# Sec-independent protein translocase protein TatA (tatA), Bacteroides thetaiotaomicron

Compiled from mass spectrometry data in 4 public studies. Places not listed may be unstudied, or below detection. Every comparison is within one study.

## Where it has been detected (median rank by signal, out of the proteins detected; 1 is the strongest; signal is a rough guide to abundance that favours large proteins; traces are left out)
• cultured cells  #310 of 2000 (3 studies, 36 to 670)
• cultured cells (Bacteroides thetaiotaomicron with Agathobacter rectalis)  #850 of 2000 (1 study)

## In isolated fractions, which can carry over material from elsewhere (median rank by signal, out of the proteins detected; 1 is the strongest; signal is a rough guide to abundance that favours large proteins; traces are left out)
• cultured cells, membranes  #270 of 3200 (1 study)

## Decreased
• BT1221 (G6PDH) deletion vs wild type, in whole cells of Bacteroides thetaiotaomicron VPI-5482: 2.2x (n=6)
• rokA (glucokinase) deletion vs wild type, in whole cells of Bacteroides thetaiotaomicron VPI-5482: 1.8x (n=5)